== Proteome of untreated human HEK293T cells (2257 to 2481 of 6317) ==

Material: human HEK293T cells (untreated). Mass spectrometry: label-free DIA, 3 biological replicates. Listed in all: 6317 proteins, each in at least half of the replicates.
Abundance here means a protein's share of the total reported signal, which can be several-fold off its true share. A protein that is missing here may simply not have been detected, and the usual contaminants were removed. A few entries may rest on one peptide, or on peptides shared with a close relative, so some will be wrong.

Septin-8 (SEPTIN8) [Q92599]: 76 ppm; Histone-lysine N-methyltransferase EHMT2 (EHMT2) [Q96KQ7]: 76 ppm; CCAAT/enhancer-binding protein zeta (CEBPZ) [Q03701]: 76 ppm; Reactive oxygen species modulator 1 (ROMO1) [P60602]: 76 ppm; NADH dehydrogenase [ubiquinone] 1 alpha subcomplex subunit 2 (NDUFA2) [O43678]: 76 ppm; Cyclin-dependent kinase 6 (CDK6) [Q00534]: 76 ppm; tRNA-dihydrouridine(47) synthase [NAD(P)(+)]-like (DUS3L) [Q96G46]: 76 ppm; tRNA (guanine(27)-N(2))-dimethyltransferase (TRMT1L) [Q7Z2T5]: 76 ppm; DDRGK domain-containing protein 1 (DDRGK1) [Q96HY6]: 76 ppm.
Guanosine-3',5'-bis(diphosphate) 3'-pyrophosphohydrolase MESH1 (HDDC3) [Q8N4P3]: 76 ppm; Zinc finger protein 281 (ZNF281) [Q9Y2X9]: 76 ppm; Programmed cell death protein 4 (PDCD4) [Q53EL6]: 76 ppm; Polycomb group protein ASXL1 (ASXL1) [H0YJC9]: 76 ppm; Nuclear cap-binding protein subunit 2 (NCBP2) [P52298]: 76 ppm; Plasma membrane calcium-transporting ATPase 1 (ATP2B1) [P20020]: 76 ppm; DnaJ homolog subfamily B member 12 (DNAJB12) [Q9NXW2]: 76 ppm; Fatty acyl-CoA reductase 1 (FAR1) [Q8WVX9]: 75 ppm; Selenide, water dikinase 1 (SEPHS1) [P49903]: 75 ppm.
Leucine-rich repeat flightless-interacting protein 1 (LRRFIP1) [Q32MZ4]: 75 ppm; Heme oxygenase 2 (HMOX2) [P30519]: 75 ppm; Clathrin interactor 1 (CLINT1) [Q14677]: 75 ppm; Glycogen debranching enzyme (AGL) [P35573]: 75 ppm; Mitochondrial genome maintenance exonuclease 1 (MGME1) [Q9BQP7]: 75 ppm; NudC domain-containing protein 1 (NUDCD1) [Q96RS6]: 75 ppm; Neuroguidin (NGDN) [Q8NEJ9]: 75 ppm; Amine oxidase [flavin-containing] A (MAOA) [P21397]: 75 ppm; Paraoxonase (PON2) [A0A0J9YXF2]: 75 ppm.
Sodium/potassium-transporting ATPase subunit beta-1 (ATP1B1) [P05026]: 75 ppm; Gamma-soluble NSF attachment protein (NAPG) [Q99747]: 75 ppm; Peptidyl-prolyl cis-trans isomerase G (PPIG) [Q13427]: 75 ppm; Sulfhydryl oxidase 2 (QSOX2) [Q6ZRP7]: 75 ppm; TBC1 domain family member 13 (TBC1D13) [Q9NVG8]: 75 ppm; Mitochondrial antiviral-signaling protein (MAVS) [Q7Z434]: 75 ppm; ATP-dependent RNA helicase DDX19B (DDX19B) [Q9UMR2]: 75 ppm; Nuclear pore glycoprotein p62 (NUP62) [P37198]: 75 ppm; Protein transport protein Sec61 subunit alpha isoform 1 (SEC61A1) [P61619]: 75 ppm.
Mothers against decapentaplegic homolog 2 (SMAD2) [Q15796]: 74 ppm; Holocytochrome c-type synthase (HCCS) [P53701]: 74 ppm; Lysosomal acid phosphatase (ACP2) [P11117]: 74 ppm; Anaphase-promoting complex subunit 7 (ANAPC7) [Q9UJX3]: 74 ppm; Calpain inhibitor (CAST) [A0A0C4DGB5]: 74 ppm; Cytochrome c oxidase assembly factor 7 (COA7) [Q96BR5]: 74 ppm; Succinate--CoA ligase [ADP/GDP-forming] subunit alpha, mitochondrial (SUCLG1) [P53597]: 74 ppm; Kinesin-like protein KIF2C (KIF2C) [Q99661]: 74 ppm; Inner centromere protein (INCENP) [Q9NQS7]: 74 ppm.
Neurochondrin (NCDN) [Q9UBB6]: 74 ppm; G2/mitotic-specific cyclin-B1 (CCNB1) [P14635]: 74 ppm; tRNA (adenine(58)-N(1))-methyltransferase non-catalytic subunit TRM6 (TRMT6) [Q9UJA5]: 74 ppm; Protein VAC14 homolog (VAC14) [Q08AM6]: 74 ppm; Small ribosomal subunit protein mS39 (PTCD3) [Q96EY7]: 74 ppm; tRNA N6-adenosine threonylcarbamoyltransferase (OSGEP) [Q9NPF4]: 74 ppm; Deoxyribonuclease (DNASE1L3) [A0A0A0MT68]: 74 ppm; RNA-binding protein 10 (RBM10) [P98175]: 74 ppm; Dual specificity protein phosphatase 9 (DUSP9) [Q99956]: 74 ppm.
Nck-associated protein 1 (NCKAP1) [Q9Y2A7]: 74 ppm; Activity-dependent neuroprotector homeobox protein (ADNP) [Q9H2P0]: 74 ppm; E3 ubiquitin-protein ligase TRIP12 (TRIP12) [A0A6Q8PHK0]: 74 ppm; ELMO domain-containing protein 2 (ELMOD2) [Q8IZ81]: 74 ppm; Platelet-activating factor acetylhydrolase IB subunit alpha2 (PAFAH1B2) [P68402]: 74 ppm; GPALPP motifs-containing protein 1 (GPALPP1) [Q8IXQ4]: 74 ppm; Tubulin-folding cofactor B (TBCB) [Q99426]: 74 ppm; Actin-binding LIM protein 1 (ABLIM1) [O14639]: 74 ppm; Metastasis-associated protein MTA1 (MTA1) [Q13330]: 73 ppm.
Small ribosomal subunit protein uS15m (MRPS15) [P82914]: 73 ppm; Ribosome biogenesis protein NOP53 (NOP53) [Q9NZM5]: 73 ppm; Guanine nucleotide-exchange factor SEC12 (PREB) [Q9HCU5]: 73 ppm; Rho guanine nucleotide exchange factor 7 (ARHGEF7) [Q14155]: 73 ppm; Zinc finger protein 280D (ZNF280D) [Q6N043]: 73 ppm; Ubiquitin-protein ligase E3C (UBE3C) [Q15386]: 73 ppm; Lariat debranching enzyme (DBR1) [Q9UK59]: 73 ppm; Transmembrane protein 126A (TMEM126A) [Q9H061]: 73 ppm; Sphingosine-1-phosphate lyase 1 (SGPL1) [O95470]: 73 ppm.
Probable ATP-dependent RNA helicase DHX37 (DHX37) [Q8IY37]: 73 ppm; Tight junction protein 2 (TJP2) [Q9UDY2]: 73 ppm; Zinc finger RNA-binding protein (ZFR) [Q96KR1]: 73 ppm; Small subunit processome component 20 homolog (UTP20) [O75691]: 73 ppm; TOX high mobility group box family member 4 (TOX4) [O94842]: 73 ppm; ATP synthase peripheral stalk subunit F6, mitochondrial (ATP5PF) [P18859]: 73 ppm; Zinc finger CCCH domain-containing protein 14 (ZC3H14) [Q6PJT7]: 73 ppm; TELO2-interacting protein 1 homolog (TTI1) [O43156]: 73 ppm; Pleckstrin homology domain-containing family A member 5 (PLEKHA5) [Q9HAU0]: 73 ppm.
Ubiquilin-4 (UBQLN4) [Q9NRR5]: 73 ppm; Deoxyhypusine hydroxylase (DOHH) [Q9BU89]: 73 ppm; Activating signal cointegrator 1 complex subunit 3 (ASCC3) [Q8N3C0]: 73 ppm; Ubiquitin-like protein 5 (UBL5) [Q9BZL1]: 73 ppm; Histone-lysine N-methyltransferase 2A (KMT2A) [Q03164]: 73 ppm; Interferon-related developmental regulator 2 (IFRD2) [Q12894]: 73 ppm; Replication factor C subunit 3 (RFC3) [P40938]: 73 ppm; Sorting nexin-6 (SNX6) [Q9UNH7]: 73 ppm; Sorting nexin-3 (SNX3) [O60493]: 73 ppm.
Phosphatidate cytidylyltransferase, mitochondrial (TAMM41) [Q96BW9]: 73 ppm; Multidrug resistance-associated protein 1 (ABCC1) [P33527]: 73 ppm; Methionine synthase (MTR) [Q99707]: 73 ppm; Proteasome assembly chaperone 1 (PSMG1) [O95456]: 72 ppm; General transcription factor IIF subunit 1 (GTF2F1) [P35269]: 72 ppm; Mitochondrial import inner membrane translocase subunit TIM44 (TIMM44) [O43615]: 72 ppm; Cysteine dioxygenase type 1 (CDO1) [Q16878]: 72 ppm; Ubiquitin carboxyl-terminal hydrolase 13 (USP13) [Q92995]: 72 ppm; Protein S100-A10 (S100A10) [P60903]: 72 ppm.
GPI-anchor transamidase component PIGS (PIGS) [Q96S52]: 72 ppm; Ribonuclease P protein subunit p25-like protein (RPP25L) [Q8N5L8]: 72 ppm; Enoyl-CoA delta isomerase 2 (ECI2) [O75521]: 72 ppm; Transmembrane protein 41A (TMEM41A) [Q96HV5]: 72 ppm; General transcription factor IIE subunit 1 (GTF2E1) [P29083]: 72 ppm; Magnesium-dependent phosphatase 1 (MDP1) [Q86V88]: 72 ppm; AT-rich interactive domain-containing protein 3A (ARID3A) [Q99856]: 72 ppm; Ubiquitin-associated domain-containing protein 2 (UBAC2) [Q8NBM4]: 72 ppm; Tyrosine-protein phosphatase non-receptor type 23 (PTPN23) [Q9H3S7]: 72 ppm.
Male-enhanced antigen 1 (MEA1) [A0A2R8Y7W8]: 72 ppm; Protein kinase C and casein kinase substrate in neurons protein 3 (PACSIN3) [Q9UKS6]: 72 ppm; Nuclear pore complex protein Nup153 (NUP153) [P49790]: 72 ppm; 3-oxoacyl-[acyl-carrier-protein] synthase, mitochondrial (OXSM) [Q9NWU1]: 72 ppm; SWI/SNF-related matrix-associated actin-dependent regulator of chromatin subfamily D member 3 (SMARCD3) [Q6STE5]: 72 ppm; V-type proton ATPase subunit C 1 (ATP6V1C1) [P21283]: 72 ppm; Peroxisomal ATPase PEX1 (PEX1) [O43933]: 72 ppm; FAS-associated factor 2 (FAF2) [Q96CS3]: 72 ppm; Large ribosomal subunit protein bL28m (MRPL28) [Q13084]: 72 ppm.
Ribosome biogenesis regulatory protein homolog (RRS1) [Q15050]: 72 ppm; Cartilage-associated protein (CRTAP) [O75718]: 72 ppm; Kinesin-like protein KIF22 (KIF22) [Q14807]: 72 ppm; Utrophin (UTRN) [P46939]: 71 ppm; Coactosin-like protein (COTL1) [Q14019]: 71 ppm; DNA repair protein XRCC1 (XRCC1) [P18887]: 71 ppm; Protein CIP2A (CIP2A) [Q8TCG1]: 71 ppm; ATP-binding cassette sub-family F member 3 (ABCF3) [Q9NUQ8]: 71 ppm; Synapse-associated protein 1 (SYAP1) [Q96A49]: 71 ppm.
Protein cornichon homolog 4 (CNIH4) [Q9P003]: 71 ppm; Glutathione peroxidase 1 (GPX1) [P07203]: 71 ppm; Vacuolar ATPase assembly protein VMA12 (VMA12) [Q8N511]: 71 ppm; Protein transport protein Sec23A (SEC23A) [Q15436]: 71 ppm; Methylthioribose-1-phosphate isomerase (MRI1) [Q9BV20]: 71 ppm; BAR/IMD domain-containing adapter protein 2-like 1 (BAIAP2L1) [Q9UHR4]: 71 ppm; BTB/POZ domain-containing protein KCTD5 (KCTD5) [Q9NXV2]: 71 ppm; Thymidylate kinase (DTYMK) [P23919]: 71 ppm; Kynurenine--oxoglutarate transaminase 3 (KYAT3) [Q6YP21]: 71 ppm.
Probable glutathione peroxidase 8 (GPX8) [Q8TED1]: 71 ppm; Cytochrome c oxidase subunit 6A1, mitochondrial (COX6A1) [P12074]: 71 ppm; Ubiquitin-fold modifier 1 (UFM1) [P61960]: 71 ppm; Carnitine O-palmitoyltransferase 1, liver isoform (CPT1A) [P50416]: 71 ppm; Ubiquinol-cytochrome-c reductase complex assembly factor 3 (UQCC3) [Q6UW78]: 71 ppm; Phospholipid-transporting ATPase IH (ATP11A) [P98196]: 71 ppm; DNA-directed RNA polymerase, mitochondrial (POLRMT) [O00411]: 71 ppm; Paired amphipathic helix protein Sin3a (SIN3A) [Q96ST3]: 71 ppm; Histone lysine demethylase PHF8 (PHF8) [Q9UPP1]: 71 ppm.
Prostaglandin E synthase 2 (PTGES2) [Q9H7Z7]: 70 ppm; Solute carrier family 12 member 2 (SLC12A2) [P55011]: 70 ppm; OCIA domain-containing protein 2 (OCIAD2) [Q56VL3]: 70 ppm; Transcription factor IIIB 50 kDa subunit (BRF2) [Q9HAW0]: 70 ppm; Transmembrane emp24 domain-containing protein 5 (TMED5) [Q9Y3A6]: 70 ppm; Mitochondrial Rho GTPase 1 (RHOT1) [Q8IXI2]: 70 ppm; CDKN2A-interacting protein (CDKN2AIP) [Q9NXV6]: 70 ppm; CCR4-NOT transcription complex subunit 3 (CNOT3) [O75175]: 70 ppm; Sideroflexin-4 (SFXN4) [Q6P4A7]: 70 ppm.
tRNA (guanine(10)-N(2))-methyltransferase TRMT11 (TRMT11) [Q7Z4G4]: 70 ppm; Rho GTPase-activating protein 17 (ARHGAP17) [Q68EM7]: 70 ppm; Cytoplasmic FMR1-interacting protein (CYFIP2) [E7EVJ5]: 70 ppm; tRNA (guanine(37)-N(1))-methyltransferase (TRMT5) [Q32P41]: 70 ppm; RAD51-associated protein 2 (RAD51AP2) [Q09MP3]: 70 ppm; Succinate--CoA ligase [ADP-forming] subunit beta, mitochondrial (SUCLA2) [Q9P2R7]: 70 ppm; Ribulose-phosphate 3-epimerase (RPE) [Q96AT9]: 70 ppm; U5 small nuclear ribonucleoprotein TSSC4 (TSSC4) [Q9Y5U2]: 70 ppm; Melanoma-associated antigen D1 (MAGED1) [Q9Y5V3]: 70 ppm.
Cyclin-dependent kinase 12 (CDK12) [Q9NYV4]: 70 ppm; Serine/threonine-protein phosphatase 4 regulatory subunit 3A (PPP4R3A) [Q6IN85]: 70 ppm; SWI/SNF-related matrix-associated actin-dependent regulator of chromatin subfamily E member 1 (SMARCE1) [Q969G3]: 70 ppm; Integrator complex subunit 13 (INTS13) [Q9NVM9]: 70 ppm; ADP-ribosylation factor-like protein 8B (ARL8B) [Q9NVJ2]: 70 ppm; Selenoprotein F (SELENOF) [O60613]: 70 ppm; Deubiquitinase OTUD6B (OTUD6B) [Q8N6M0]: 70 ppm; Deaminated glutathione amidase (NIT1) [Q86X76]: 70 ppm; Serine/threonine-protein phosphatase 4 regulatory subunit 2 (PPP4R2) [Q9NY27]: 70 ppm.
Protein THEM6 (THEM6) [Q8WUY1]: 70 ppm; Transcription elongation factor 1 homolog (ELOF1) [P60002]: 70 ppm; Sphingolipid delta(4)-desaturase DES1 (DEGS1) [O15121]: 69 ppm; HLA class I histocompatibility antigen, A alpha chain (HLA-A) [P04439]: 69 ppm; Serpin B8 (SERPINB8/SERPINB9) [P50452]: 69 ppm; Sorbitol dehydrogenase (SORD) [Q00796]: 69 ppm; Ribonucleoside-diphosphate reductase subunit M2 (RRM2) [P31350]: 69 ppm; E3 ubiquitin-protein ligase RNF181 (RNF181) [Q9P0P0]: 69 ppm; 60S ribosomal export protein NMD3 (NMD3) [Q96D46]: 69 ppm.
Polypeptide N-acetylgalactosaminyltransferase 2 (GALNT2) [Q10471]: 69 ppm; Protein transport protein Sec24B (SEC24B) [O95487]: 69 ppm; Cysteine desulfurase (NFS1) [Q9Y697]: 69 ppm; Glyceraldehyde-3-phosphate dehydrogenase, testis-specific (GAPDHS) [O14556]: 69 ppm; Epsin-3 (EPN3) [Q9H201]: 69 ppm; Helicase-like transcription factor (HLTF) [Q14527]: 69 ppm; Methylthioribulose-1-phosphate dehydratase (APIP) [Q96GX9]: 69 ppm; Flotillin-1 (FLOT1) [O75955]: 69 ppm; Very-long-chain (3R)-3-hydroxyacyl-CoA dehydratase 3 (HACD3) [Q9P035]: 69 ppm.
5'-nucleotidase domain-containing protein 3 (NT5DC3) [Q86UY8]: 69 ppm; Bifunctional coenzyme A synthase (COASY) [Q13057]: 69 ppm; Protein arginine N-methyltransferase 3 (PRMT3) [O60678]: 69 ppm; Solute carrier family 2, facilitated glucose transporter member 6 (SLC2A6) [Q9UGQ3]: 69 ppm; Carboxymethylenebutenolidase homolog (CMBL) [Q96DG6]: 69 ppm; Nuclear distribution protein nudE homolog 1 (NDE1) [Q9NXR1]: 69 ppm; Cell division cycle protein 23 homolog (CDC23) [Q9UJX2]: 69 ppm; Large ribosomal subunit protein mL46 (MRPL46) [Q9H2W6]: 69 ppm; Procollagen-lysine,2-oxoglutarate 5-dioxygenase 2 (PLOD2) [O00469]: 69 ppm.
Cyclin-dependent kinases regulatory subunit 1 (CKS1B) [P61024]: 69 ppm; ER membrane protein complex subunit 2 (EMC2) [Q15006]: 69 ppm; Cohesin subunit SA-2 (STAG2) [Q8N3U4]: 69 ppm; GTPase Era, mitochondrial (ERAL1) [O75616]: 69 ppm; EKC/KEOPS complex subunit GON7 (GON7) [Q9BXV9]: 69 ppm; UBX domain-containing protein 7 (UBXN7) [O94888]: 69 ppm; Protein FAM168A (FAM168A) [Q92567]: 69 ppm; Bromodomain-containing protein 3 (BRD3) [Q15059]: 69 ppm; WD repeat-containing protein 3 (WDR3) [Q9UNX4]: 69 ppm.
Cytoplasmic dynein 2 heavy chain 1 (DYNC2H1) [Q8NCM8]: 69 ppm; Sarcoplasmic/endoplasmic reticulum calcium ATPase regulator ARLN (ARLN) [Q8WVX3]: 68 ppm; Distal membrane-arm assembly complex protein 1 (DMAC1) [Q96GE9]: 68 ppm; Galactosylgalactosylxylosylprotein 3-beta-glucuronosyltransferase 3 (B3GAT3) [O94766]: 68 ppm; A-kinase anchor protein 1, mitochondrial (AKAP1) [Q92667]: 68 ppm; Oxaloacetate tautomerase FAHD2A, mitochondrial (FAHD2A) [Q96GK7]: 68 ppm; Myotubularin-related protein 12 (MTMR12) [Q9C0I1]: 68 ppm; DNA-directed RNA polymerase I subunit RPA2 (POLR1B) [Q9H9Y6]: 68 ppm; Toll-interacting protein (TOLLIP) [Q9H0E2]: 68 ppm.
Protein sel-1 homolog 1 (SEL1L) [Q9UBV2]: 68 ppm; Small ribosomal subunit protein mS31 (MRPS31) [Q92665]: 68 ppm; Cyclin-A2 (CCNA2) [P20248]: 68 ppm; Phosphoserine phosphatase (PSPH) [P78330]: 68 ppm; Probable ATP-dependent RNA helicase DDX49 (DDX49) [Q9Y6V7]: 68 ppm; Rab3 GTPase-activating protein non-catalytic subunit (RAB3GAP2) [Q9H2M9]: 68 ppm; Transcription factor E2F3 (E2F3) [O00716]: 68 ppm; Lysophospholipase-like protein 1 (LYPLAL1) [Q5VWZ2]: 68 ppm; Inositol 1,4,5-trisphosphate-gated calcium channel ITPR1 (ITPR1) [Q14643]: 68 ppm.